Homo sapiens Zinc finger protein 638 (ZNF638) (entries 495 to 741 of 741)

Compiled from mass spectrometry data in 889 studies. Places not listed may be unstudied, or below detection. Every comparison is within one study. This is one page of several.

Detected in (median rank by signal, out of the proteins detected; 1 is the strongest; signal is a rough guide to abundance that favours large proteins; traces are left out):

- SCaBER cells  rank 2900 of 5400 (1 study)
- pelvis bone marrow  rank 3000 of 5500 (1 study)
- transplanted colon organoids  rank 2700 of 4700 (1 study)
- Huh1 cells  rank 3100 of 5900 (2 studies, 2300 to 3800)
- honeycomb cyst airway  rank 2400 of 3500 (1 study)
- iPSC-derived microglia  rank 3300 of 6700 (2 studies, 2200 to 4400)
- A431 cells  rank 3600 of 8000 (2 studies, 3200 to 4000)
- esophagus  rank 3100 of 5800 (3 studies, 450 to 3100)
- SeAx cells  rank 2400 of 3500 (1 study)
- AC16 cells  rank 3300 of 6500 (2 studies, 3000 to 3500)
- Huh7 xenograft tumor (Homo sapiens with Mus musculus)  rank 2700 of 4400 (1 study)
- CuFi-5 cells  rank 2500 of 3700 (1 study)
- liver spheroids  rank 3200 of 5900 (1 study)
- colon  rank 2700 of 4400 (3 studies, 1300 to 3700)
- LOUCY cells  rank 2500 of 3600 (1 study)
- vertebra bone marrow  rank 3100 of 5400 (1 study)
- CCRF-CEM cells  rank 2500 of 3600 (1 study)
- macrophages  rank 2600 of 3900 (1 study)
- HUVEC-CS cells  rank 3200 of 5900 (1 study)
- RCC4 cells  rank 3400 of 6300 (1 study)
- exocrine pancreas  rank 3200 of 5800 (2 studies, 3100 to 3400)
- skin  rank 3100 of 5200 (1 study)
- MEG-01 cells  rank 3600 of 7300 (2 studies, 3200 to 4100)
- liver metastasis  rank 3600 of 7000 (1 study)
- HPAF-II cells  rank 3000 of 4900 (1 study)
- Capan-2 cells  rank 3000 of 4900 (1 study)
- BT40 cells  rank 3000 of 4600 (1 study)
- lung microvascular endothelial cells  rank 3000 of 4600 (1 study)
- coronary artery endothelial cells  rank 3000 of 4800 (2 studies, 2900 to 3200)
- SK-MEL-239 cells  rank 3000 of 4700 (1 study)
- blood neutrophils  rank 3200 of 5000 (1 study)
- glioblastoma cells  rank 3900 of 7200 (3 studies, 570 to 4000)
- LX-2 cells  rank 3900 of 7300 (2 studies, 3000 to 4900)
- HEK293A cells  rank 3100 of 4400 (1 study)
- AGS cells  rank 3700 of 6400 (2 studies, 3400 to 4000)
- bile duct  rank 3200 of 4600 (1 study)
- colon goblet cells  rank 3900 of 6800 (1 study)
- colon mucosa  rank 3300 of 4900 (1 study)
- cultured adipocytes  rank 3700 of 6000 (1 study)
- hippocampal graft (Homo sapiens with Mus musculus)  rank 4200 of 7600 (1 study)
- kidney  rank 3800 of 6400 (1 study)
- organotypic epidermis  rank 3900 of 6700 (1 study)
- tonsil  rank 3400 of 5000 (1 study)
- hepatic stellate cells  rank 4000 of 6400 (1 study)
- vertebra  rank 3800 of 5700 (1 study)
- germinal vesicle oocytes  rank 4100 of 6000 (1 study)
- EGI-1 cells  rank 4000 of 5800 (1 study)
- cerebral cortex  rank 3900 of 5600 (1 study)
- microglia  rank 4500 of 7200 (1 study)
- enteroids  rank 4200 of 6300 (1 study)
- 2-cell embryo  rank 4300 of 6100 (1 study)
- endothelial colony forming cells  rank 5000 of 8300 (1 study)
- placenta barrier model  rank 4900 of 7000 (1 study)

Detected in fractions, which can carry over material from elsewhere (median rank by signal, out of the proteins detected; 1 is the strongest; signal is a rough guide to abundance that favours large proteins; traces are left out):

- Huh7 cells, nucleus  rank 36 of 4200 (1 study)
- RPE1 cells, chromatin  rank 68 of 4600 (1 study)
- fibroblasts, nucleus (Homo sapiens with Murine respirovirus)  rank 200 of 6600 (1 study)
- fibroblasts, nucleus  rank 200 of 6600 (1 study)
- HEK293 cells, chromatin  rank 190 of 4500 (1 study)
- HAP1 cells, nucleus  rank 180 of 2400 (1 study)
- Man-13 embryonic stem cells, culture medium  rank 210 of 2300 (1 study)
- U2OS cells, chromatin  rank 310 of 3600 (2 studies, 310 to 320)
- HEK293F cells, nucleus  rank 420 of 5100 (1 study)
- HEK293 cells, Sarkosyl-soluble fraction  rank 380 of 3300 (1 study)
- HEK293T cells, microsomes  rank 640 of 6400 (1 study)
- KBM-7 cells, chromatin  rank 490 of 3200 (1 study)
- U2OS cells, nucleus  rank 490 of 3100 (1 study)
- REH cells, nucleus  rank 330 of 1400 (1 study)
- cerebral cortex, sarkosyl-insoluble fraction  rank 390 of 1800 (1 study)
- HCT116 cells, nucleus  rank 480 of 2500 (2 studies, 320 to 640)
- H1299 cells, nuclear inclusions  rank 580 of 3300 (1 study)
- K562 cells, NP-40-soluble fraction  rank 770 of 5400 (1 study)
- foreskin fibroblasts, nucleus  rank 700 of 4500 (1 study)
- HEK293 cells, exported nanoparticle-condensate complexes  rank 560 of 2500 (1 study)
- brain, sarkosyl-insoluble fraction  rank 560 of 2500 (1 study)
- NCI-H358 tumoroids, extracellular matrix extract  rank 560 of 2500 (1 study)
- RPE1 cells, DNA-protein cross-links  rank 570 of 2200 (1 study)
- engineered vascular tissue, ECM-enriched extract (guanidine)  rank 1100 of 7800 (1 study)
- HEK293 cells, polysome fractions 11-20  rank 630 of 2300 (1 study)
- HEK293 cells, nucleoplasm  rank 850 of 3700 (2 studies, 680 to 1000)
- HCT116 cells, mitochondria  rank 750 of 2700 (1 study)
- iPSC-derived cardiac fibroblast matrix, decellularized extracellular matrix  rank 1100 of 5700 (1 study)
- HEK293 cells, polysome fractions 9-10  rank 860 of 2900 (1 study)
- naive pluripotent stem cells, chromatin  rank 1200 of 5600 (1 study)
- angular gyrus, sarkosyl-insoluble fraction  rank 1500 of 7500 (1 study)
- fibroblasts, organelles  rank 1600 of 6700 (1 study)
- glioblastoma cells, mitochondria-associated membranes  rank 1700 of 7500 (1 study)
- LS1034 cells, culture medium  rank 1600 of 5700 (1 study)
- fibroblasts, organelles (Homo sapiens with Murine respirovirus)  rank 1900 of 6700 (1 study)

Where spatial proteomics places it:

- nucleus  U2OS cells, NCI-H1568 cells, NCI-H1975 cells, NCI-H2009 cells, NCI-H727 cells, HEK293 cells, SGBS adipocytes, iNeurons
- nucleus, including speckles  HCC827 cells, MCF7 cells, NCI-H322 cells, U251 cells

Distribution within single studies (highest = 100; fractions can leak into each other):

- biliary tract cancer cell lines 100, bone cancer cell lines 84, autonomic ganglia cancer cell lines 79, esophagus cancer cell lines 77, down to kidney cancer cell lines 42
- HCC1599 cells 100, MDA-MB-468 cells 74, MDA-MB-453 cells 71, SUM185PE cells 65, down to MDA-MB-231 cells 48
- embryoid bodies 100, induced pluripotent stem cells 86, foreskin fibroblasts 46
- embryoid bodies 100, embryonic stem cells 97, foreskin fibroblasts 55
- HEL92.1.7 cells 100, PLB-985 cells 91, SIG-M5 cells 88, SET-2 cells 87, down to PL-21 cells 42
- SK-MEL-3 cells 100, A375 cells 60, RPMI-7951 cells 57, SK-MEL-1 cells 23, down to SH-4 cells 21
- induced pluripotent stem cells 100, iPSC-derived endothelial cells 26, HUVEC 25
- MIA PaCa-2 cells 100, HPAC cells 52, Panc 10.05 cells 43, PANC-1 cells 41, down to SW1990 cells 33
- fractions of neural stem cells: nucleus 100, whole 34, cytosol 17

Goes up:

- BT-549 triple-negative breast cancer cells vs non-tumorigenic MCF-10A cells, in human BT-549 breast cancer cells vs human MCF-10A breast epithelial cells: 7.7x (n=9)
- invasive carcinoma vs FOXJ1-negative epithelium, in laser-microdissected epithelial cells from human fallopian tube lesions and high-grade serous carcinoma: 1.5x (n=6)
- iPSC 201B7 vs parental dermal fibroblasts, in human induced pluripotent stem cells 201B7 vs human dermal fibroblasts HDF1388 in culture: 2.6x (n=3)
- day 5 vs day 3 of doxycycline-induced NGN3 differentiation, in human NGN3-inducible iPSC-derived neurons (NGN3m line) differentiated in culture: 1.6x (n=3)
- day 4 of differentiation vs day 0 iPSCs, in human Ff-I01 iPSCs differentiated into hepatocyte-like cells in 2D culture: 1.7x (n=2)
- day 7 of differentiation vs day 0 iPSCs, in human Ff-I01 iPSCs differentiated into hepatocyte-like cells in 2D culture: 2.2x (n=3)
- day 9 of differentiation vs day 0 iPSCs, in human Ff-I01 iPSCs differentiated into hepatocyte-like cells in 2D culture: 2.2x (n=3)
- day 11 of differentiation vs day 0 iPSCs, in human Ff-I01 iPSCs differentiated into hepatocyte-like cells in 2D culture: 2x (n=3); this study has 2 more such comparisons
- hepatocellular carcinoma tumor vs adjacent non-tumor tissue, in liver tissue from patients with hepatocellular carcinoma: 1.9x (n=124)
- day 15 of differentiation vs day 0, wild type, in human LUHMES cells differentiated towards neurons in culture: 1.5x (n=3)
- Zika virus Pf13 (48 h) vs mock-infected, in human primary myoblasts from quadriceps muscle: quantified only in Pf13 48 h (n=3)
- retinoic acid in 10% FBS for 6 days vs undifferentiated, in human SH-SY5Y neuroblastoma cells: 1.6x (n=3)
- oxaliplatin vs untreated, both with scramble siRNA, in human SW620 colorectal cancer cells: 2.8x (n=3)
- oxaliplatin vs untreated, both with OGT knockdown, in human SW620 colorectal cancer cells: 1.9x (n=3)

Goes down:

- PeS-9 (4 µM, 48 h) vs DMSO vehicle, in human 22Rv1 prostate cancer cells: 1.6x (n=3)
- RTCB knockout vs non-targeting control, both pre-treated with interferon alpha, in human A549 lung adenocarcinoma cells pre-treated with interferon alpha: 1.7x (n=4)
- osteogenic induction for 14 days vs growth medium (day 0), mock control cells, in human ASC/TERT1 adipose-derived mesenchymal stem cells carrying an empty vector: 1.6x (n=3)
- DZNep vs vehicle, mock-infected, in primary normal human bronchial epithelial cells (NHBE) grown in culture: 1.5x (n=6)
- day 43 vs day 0 of differentiation, in human cerebral organoids derived from stem cells: 1.3x (n=4)
- day 70 vs day 0 of differentiation, in human cerebral organoids derived from stem cells: 1.7x (n=4)
- day 120 vs day 0 of differentiation, in human cerebral organoids derived from stem cells: 1.8x (n=4)
- cortical organoids (IDMA medium) vs undifferentiated iPSCs, in 10-week cortical organoids differentiated from human induced pluripotent stem cells vs human induced pluripotent stem cells (UCLiOO017-A-1 line): 3x (n=3)
- cortical organoids (BrainPhys medium) vs undifferentiated iPSCs, in 10-week cortical organoids differentiated from human induced pluripotent stem cells vs human induced pluripotent stem cells (UCLiOO017-A-1 line): 3.7x (n=3)
- Barrett's esophagus vs normal esophagus, in esophageal biopsies from humans: 6x (n=5)
- USP18 knockout vs wild type, both treated with IFN, in human HAP1 cells: 1.9x (n=3)
- MG132 vs DMSO in cysteine-free medium, in human HEK293T cells: 1.6x (n=4)
- MLN4924 vs DMSO in cysteine-free medium, in human HEK293T cells: 1.5x (n=4)
- day 12 of hepatogenic differentiation vs day 0 undifferentiated, in human induced pluripotent stem cells undergoing hepatogenic differentiation: 1.8x (n=4)
- day 12 of HC3X differentiation vs day 0 undifferentiated, in human induced pluripotent stem cells undergoing hepatogenic differentiation: 1.8x (n=4)
- day 20 of HC3X differentiation vs day 0 undifferentiated, in human induced pluripotent stem cells undergoing hepatogenic differentiation: 2.2x (n=4)
- ionizing radiation-induced senescence vs proliferating cells, in human hTERT RPE-1 retinal pigment epithelial cells: 1.9x (n=4)
- day 2 vs day 0 of neuronal differentiation, in H9 human embryonic stem cells differentiating into induced neurons by NGN2 induction: 1.5x (n=2)
- day 6 vs day 0 of neuronal differentiation, in H9 human embryonic stem cells differentiating into induced neurons by NGN2 induction: 1.4x (n=2)
- day 8 vs day 0 of neuronal differentiation, in H9 human embryonic stem cells differentiating into induced neurons by NGN2 induction: 1.9x (n=2)
- day 10 vs day 0 of neuronal differentiation, in H9 human embryonic stem cells differentiating into induced neurons by NGN2 induction: 1.9x (n=2)
- day 12 vs day 0 of neuronal differentiation, in H9 human embryonic stem cells differentiating into induced neurons by NGN2 induction: 1.6x (n=2)
- 9 days of differentiation vs undifferentiated iPSCs, in human iPSC-derived NGN2-induced glial-free excitatory neurons (igNeurons) differentiated from iPSCs: 1.6x (n=3)
- day 40 neurons vs undifferentiated iPSCs, in human iPSC-derived NGN2-induced glial-free excitatory neurons (igNeurons) differentiated from iPSCs: 4.2x (n=3)
- day 7 of neuronal induction vs undifferentiated iPSCs, in human iPSC-derived cells carrying doxycycline-inducible NGN2, cultured feeder-free: 1.5x (n=3)
- day 14 of neuronal induction vs undifferentiated iPSCs, in human iPSC-derived cells carrying doxycycline-inducible NGN2, cultured feeder-free: 1.7x (n=3)
- iPSC-derived endothelial cells (day 21) vs undifferentiated iPSCs, in human iPSC-derived endothelial cells vs human induced pluripotent stem cells: 3.5x (n=3)
- day 17 of differentiation vs day 0, in human induced pluripotent stem cells differentiated into keratinocytes in culture: 1.8x (n=5)
- heat shock (1 h recovery) vs mock shock, in NP-40-soluble proteins of human K562 cells: 1.3x (n=3)
- imatinib-resistant ImR vs parental K562, both drug-free, in human K562 chronic myeloid leukemia cells and their imatinib-resistant derivative ImR: 1.4x (n=4)
- lymphocyte-rich hepatocellular carcinoma vs adjacent normal tissue, in formalin-fixed paraffin-embedded liver tissue from patients with hepatocellular carcinoma: 1.6x (n=13)
- palbociclib (7 days) vs DMSO, in serum-containing medium, in human MDA-MB-231 breast cancer cells: 1.5x (n=2)
- palbociclib (7 days) vs DMSO, serum-free medium for the last 24 h, in human MDA-MB-231 breast cancer cells: 1.4x (n=3)
- actinomycin D (18 h) vs untreated, in human MDA-MB-231 breast cancer cells: 1.5x (n=5)
- MDA-MB-231 triple-negative breast cancer cells vs non-tumorigenic MCF-10A cells, in human MDA-MB-231 breast cancer cells vs human MCF-10A breast epithelial cells: 2x (n=9)
- day 10 vs day 1 of differentiation, with IGF1, in primary human myotubes differentiated in culture from skeletal muscle myoblasts in serum-free medium: 1.7x (n=4)
- day 59 duct-like organoids vs day 13 pancreatic progenitors, in pancreatic cells differentiated in vitro from human embryonic stem cell line HUES8: 1.4x (n=3)
- day 18 vs day 0 of neuronal induction, 2D culture, in human ReNcell neural stem cells differentiated into neurons: 1.6x (n=2)
- etoposide-resistant WERI-ETOR vs parental WERI-RB1, in human WERI-RB1 retinoblastoma cells: 1.6x (n=5)
- aging vs control, in human WI-38 fibroblast cells: 1.9x

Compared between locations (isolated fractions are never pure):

- late vs early endosomes, infected without amphotericin B, in Homo sapiens A549 cells: 1.8x higher (n=3)
- cancer-associated fibroblasts vs cancer cell lines, in Homo sapiens: 1.5x lower (n=3)
- nucleus vs cytosol, resting cells, in Homo sapiens CD4+ T cells: 7.8x higher (n=3)
- nucleus vs cytoplasm in mock-infected cells, in Homo sapiens cultured cells: 230x higher (n=4)
- embryonic stem cells vs foreskin fibroblasts, in Homo sapiens: quantified only in hESCs (n=3)
- fibroblasts vs iPSCs, in Homo sapiens: 1.9x lower (n=3)
- foreskin fibroblasts vs H9 embryonic stem cells, in Homo sapiens: 1.8x lower (n=3)
- foreskin fibroblasts vs HS980 embryonic stem cells, in Homo sapiens: 1.7x lower (n=3)
- nuclear vs cytoplasmic fraction, mock-infected, in Homo sapiens foreskin fibroblasts: 6.2x higher (n=3)
- nuclear fraction vs cytoplasmic fraction, in Homo sapiens HEK293F cells: quantified only in nucleus input (n=4)
- microsomes vs cell lysate, in human HEK293T cells expressing cleavable epitope-tagged SEC61b: 1.6x higher (n=3)
- hepatic stellate cells vs hepatocytes, in Homo sapiens: 4.2x lower (n=3)
- HT-29 cells vs iPSCs, in Homo sapiens: 1.4x lower (n=3)
- HUVECs vs iPSCs, in Homo sapiens: 3.5x lower (n=3)
- neurites vs somata, wild-type ZNF804A, in Homo sapiens iPSC-derived cortical neurons: 2.2x lower (n=5)
- nucleus vs whole cell input, in human neural stem cells: 2.9x higher (n=4)
- nucleus vs cytosol, in human neural stem cells: 5.5x higher (n=4)
- RKO cells vs iPSCs, in Homo sapiens: 1.4x lower (n=3)

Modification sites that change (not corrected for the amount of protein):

- K1441 acetylation (Q14966): HDAC3 knockout with catalytically inactive HDAC3 vs wild type, in human HAP1 cells: 1.4x higher (n=3)
- K1477 acetylation (Q14966): KANSL2 knockout vs wild type, in human JJN3 multiple myeloma cells: 1.4x higher (n=4)
- K1805 acetylation (Q14966): MS-275 (3 µM, 24 h) vs untreated, in human HAP1 cells: 1.6x higher (n=3)
- K1958 acetylation (Q14966): MS-275 (3 µM, 24 h) vs untreated, in human HAP1 cells: 1.6x higher (n=3)
- K609 acetylation (Q14966): HDAC3 knockout with catalytically inactive HDAC3 vs wild type, in human HAP1 cells: 1.7x higher (n=3)
- K695 acetylation (Q14966): HDAC3 knockout with catalytically inactive HDAC3 vs wild type, in human HAP1 cells: 1.4x higher (n=3)
- K751 acetylation (Q14966): HDAC3 knockout with catalytically inactive HDAC3 vs wild type, in human HAP1 cells: 1.5x higher (n=3)
- S1100 phosphorylation (Q14966): vvDD-IL2 vaccinia virus infection vs mock, in human PANC-1 pancreatic carcinoma cells: 1.4x higher (n=4)
- S128 phosphorylation (Q14966): 30 min anti-IgM stimulation vs unstimulated, both with DMSO solvent, in human BL-2 Burkitt lymphoma cells: 1.4x lower (n=2)
- S128 phosphorylation (Q14966): vvDD-IL2 vaccinia virus infection vs mock, in human PANC-1 pancreatic carcinoma cells: 1.7x lower (n=4)
- S128 phosphorylation (Q14966): DYRK1B-SFB overexpression (doxycycline, 36 h) vs DYRK1B control line, in human RPE1 epithelial cells: 1.6x lower (n=2)
- S128 phosphorylation (Q14966): LB-100 (4 µM, 12 h) vs untreated, in human SW-480 colorectal adenocarcinoma cells: 1.7x higher (n=4)
- S1400 phosphorylation (Q14966): cisplatin for 24 h vs untreated, V5-CT45 cells, in human OVCAR5 ovarian cancer cells: 3x lower (n=4)
- S1400 phosphorylation (Q14966): 8 days vs 0 min of differentiation, in human pluripotent stem cells differentiating into cerebral organoids: 1.3x lower (n=4)
- S1401 phosphorylation (Q14966): 30 min anti-IgM stimulation vs unstimulated, both with DMSO solvent, in human BL-2 Burkitt lymphoma cells: 1.5x lower (n=2)
- S1401 phosphorylation (Q14966): MRTX1257 (24 h) vs DMSO, in human NCI-H358 lung cancer cells: 1.6x lower (n=4)
- S1401 phosphorylation (Q14966): 10% serum (10 min) vs untreated, in human HaCaT cells: 21x lower (n=4)
- S1401 phosphorylation (Q14966): Salmonella infection (30 min) vs uninfected, in human HCT116 cells: 1.9x lower (n=3)
- S1401 phosphorylation (Q14966): Salmonella infection (2 h) vs uninfected, in human HCT116 cells: 1.7x lower (n=3)
- S1401 phosphorylation (Q14966): cardiac progenitor cell EVs (30 min) vs PBS, in human HMEC-1 microvascular endothelial cells: 1.6x higher (n=3)
- S1401 phosphorylation (Q14966): MRTX1257 (24 h) vs DMSO, in human MIA PaCa-2 pancreatic cancer cells: 1.5x lower (n=4)
- S1401 phosphorylation (Q14966): vvDD-IL2 vaccinia virus infection vs mock, in human PANC-1 pancreatic carcinoma cells: 1.5x lower (n=4)
- S1401 phosphorylation (Q14966): USP7 inhibitor (2 h) vs untreated, in human retinal pigment epithelial cells: 1.9x lower (n=3)
- S1401 phosphorylation (Q14966): USP7 inhibitor (4 h) vs untreated, in human retinal pigment epithelial cells: 1.8x lower (n=2)
- S1401 phosphorylation (Q14966): okadaic acid vs untreated, in human retinal pigment epithelial cells: 1.4x lower (n=3)
- S1401 phosphorylation (Q14966): DYRK1B-SFB overexpression (doxycycline, 36 h) vs DYRK1B control line, in human RPE1 epithelial cells: 4.4x lower (n=2)
- S1401 phosphorylation (Q14966): DYRK1A(WT)-SFB overexpression vs parental, in human RPE-1 retinal pigment epithelial cells: 2.9x lower (n=4)
- S1401 phosphorylation (Q14966): kinase-dead DYRK1A(K188R)-SFB vs wild-type DYRK1A-SFB overexpression, in human RPE-1 retinal pigment epithelial cells: 2.5x higher (n=4)
- S1401 phosphorylation (Q14966): 8 days vs 0 min of differentiation, in human pluripotent stem cells differentiating into cerebral organoids: 1.4x lower (n=4)
- S1490 phosphorylation (Q14966): copanlisib (24 h) vs vehicle control (24 h), in human pancreatic ductal adenocarcinoma cells: 2.1x lower (n=3)
- S1667 phosphorylation (Q14966): DYRK1A(WT)-SFB overexpression vs parental, in human RPE-1 retinal pigment epithelial cells: 1.6x lower (n=4)
- S1667 phosphorylation (Q14966): kinase-dead DYRK1A(K188R)-SFB vs wild-type DYRK1A-SFB overexpression, in human RPE-1 retinal pigment epithelial cells: 1.9x higher (n=4)
- S1667 phosphorylation (Q14966): 8 days vs 0 min of differentiation, in human pluripotent stem cells differentiating into cerebral organoids: 1.5x lower (n=4)
- S1882 phosphorylation (Q14966): vvDD-IL2 vaccinia virus infection vs mock, in human PANC-1 pancreatic carcinoma cells: 1.3x higher (n=4)
- S1882 phosphorylation (Q14966): USP7 inhibitor (4 h) vs untreated, in human retinal pigment epithelial cells: 2.8x higher (n=2)
- S1882 phosphorylation (Q14966): okadaic acid vs untreated, in human retinal pigment epithelial cells: 4.2x higher (n=3)
- S1910 phosphorylation (Q14966): vvDD-IL2 vaccinia virus infection vs mock, in human PANC-1 pancreatic carcinoma cells: 1.5x lower (n=4)
- S1913 phosphorylation (Q14966): vvDD-IL2 vaccinia virus infection vs mock, in human PANC-1 pancreatic carcinoma cells: 1.3x higher (n=4)
- S299 phosphorylation (Q14966): 10% serum (10 min) vs untreated, in human cardiac myocytes (HCM) in culture: 86x higher (n=4)
- S299 phosphorylation (Q14966): 10% serum (10 min) vs untreated, in human HaCaT cells: 82x higher (n=4)
- S299 phosphorylation (Q14966): DYRK1A(WT)-SFB overexpression vs parental, in human RPE-1 retinal pigment epithelial cells: 2.3x lower (n=4)
- S299 phosphorylation (Q14966): kinase-dead DYRK1A(K188R)-SFB vs wild-type DYRK1A-SFB overexpression, in human RPE-1 retinal pigment epithelial cells: 1.9x higher (n=4)
- S366 phosphorylation (Q14966): 10% serum (10 min) vs untreated, in human ML-1 cells: 4.4x lower (n=4)
- S383 phosphorylation (Q14966): 30 min anti-IgM stimulation vs unstimulated, both with DMSO solvent, in human BL-2 Burkitt lymphoma cells: 2.1x higher (n=2)
- S383 phosphorylation (Q14966): 10% serum (10 min) vs untreated, in human BT-474 cells: 1.8x higher (n=4)
- S383 phosphorylation (Q14966): 10% serum (10 min) vs untreated, in human cardiac myocytes (HCM) in culture: 5.1x higher (n=4)
- S383 phosphorylation (Q14966): 10% serum (10 min) vs untreated, in human DLD-1 cells: 3.1x higher (n=4)
- S383 phosphorylation (Q14966): 10% serum (10 min) vs untreated, in human HaCaT cells: 2.7x higher (n=4)
- S383 phosphorylation (Q14966): FGF4 (1 h) vs untreated, in human MCF-7 breast cancer cells: 3.7x higher (n=3)
- S383 phosphorylation (Q14966): EGF 5 nM (10 min) vs unstimulated in LTED cells, in human MCF7 breast cancer cells: 5.4x higher (n=3)
- S383 phosphorylation (Q14966): EGF 5 nM (10 min) vs unstimulated in TAMR cells, in human MCF7 breast cancer cells: 7.1x higher (n=3)
- S383 phosphorylation (Q14966): 10% serum (10 min) vs untreated, in human MIA PaCa-2 cells: 2.2x higher (n=4)
- S383 phosphorylation (Q14966): 10% serum (10 min) vs untreated, in human ML-1 cells: 3.4x higher (n=4)
- S383 phosphorylation (Q14966): DYRK1B-SFB overexpression (doxycycline, 36 h) vs DYRK1B control line, in human RPE1 epithelial cells: 1.7x higher (n=2)
- S490 phosphorylation (Q14966): MRTX1257 (24 h) vs DMSO, in human MIA PaCa-2 pancreatic cancer cells: 5x higher (n=4)
- S490 phosphorylation (Q14966): MRTX1257 (72 h) vs DMSO, in human SW837 colorectal cancer cells: 6.6x higher (n=4)
- S508 phosphorylation (Q14966): vvDD-IL2 vaccinia virus infection vs mock, in human PANC-1 pancreatic carcinoma cells: 1.7x higher (n=4)
- S510 phosphorylation (Q14966): vvDD-IL2 vaccinia virus infection vs mock, in human PANC-1 pancreatic carcinoma cells: 1.4x higher (n=4)
- S552 phosphorylation (Q14966): 10% serum (10 min) vs untreated, in human cardiac myocytes (HCM) in culture: 2.2x lower (n=4)
- S552 phosphorylation (Q14966): cardiac progenitor cell EVs (30 min) vs PBS, in human HMEC-1 microvascular endothelial cells: 1.7x higher (n=3)
- S552 phosphorylation (Q14966): activation for 6 h vs unstimulated, in human Jurkat T cells: 1.6x higher (n=3)
- S552 phosphorylation (Q14966): activation for 18 h vs unstimulated, in human Jurkat T cells: 2.5x lower (n=3)
- S558 and/or S560 phosphorylation (Q14966): monkeypox virus infection (24 h) vs mock, in human foreskin fibroblast HFF-1 cells: 1.5x higher (n=5)
- S571 phosphorylation (Q14966): MRTX1257 (24 h) vs DMSO, in human MIA PaCa-2 pancreatic cancer cells: 1.5x higher (n=4)
- S605 phosphorylation (Q14966): 30 min anti-IgM stimulation vs unstimulated, both with DMSO solvent, in human BL-2 Burkitt lymphoma cells: 1.4x lower (n=2)
- S605 phosphorylation (Q14966): ARS-1620 (24 h) vs DMSO, in human MIA PaCa-2 pancreatic cancer cells grown in 3D ultra-low adherence culture: 3.7x higher (n=3)
- S605 phosphorylation (Q14966): 2 µM rosiglitazone vs solvent control, in differentiated human SGBS adipocytes at day 12: 4.5x lower (n=4)
- S605 phosphorylation (Q14966): differentiated adipocytes (solvent) vs preadipocytes, in differentiated human SGBS adipocytes at day 12 vs human SGBS preadipocytes: quantified only in solvent (n=4)
- S624 phosphorylation (Q14966): copanlisib (24 h) vs vehicle control (24 h), in human pancreatic ductal adenocarcinoma cells: 2x lower (n=3)
- S624 phosphorylation (Q14966): copanlisib plus subasumstat (24 h) vs vehicle control (24 h), in human pancreatic ductal adenocarcinoma cells: 2x lower (n=3)
- S624 phosphorylation (Q14966): LB-100 (4 µM, 12 h) vs untreated, in human SW-480 colorectal adenocarcinoma cells: 2.8x higher (n=4)
- S636 phosphorylation (Q14966): DYRK1A(WT)-SFB overexpression vs parental, in human RPE-1 retinal pigment epithelial cells: 1.3x lower (n=4)
- S885 phosphorylation (Q14966): 10% serum (10 min) vs untreated, in human HaCaT cells: 8.3x higher (n=4)
- T1851 phosphorylation (Q14966): MRTX1257 (24 h) vs DMSO, in human NCI-H358 lung cancer cells: 1.6x lower (n=4)
- T1851 phosphorylation (Q14966): LB-100 (4 µM, 12 h) vs untreated, in human SW-480 colorectal adenocarcinoma cells: 2.1x higher (n=4)
- T788 and/or S789 and/or T790 phosphorylation (Q14966): DYRK1B-SFB overexpression (doxycycline, 36 h) vs DYRK1B control line, in human RPE1 epithelial cells: 1.6x higher (n=2)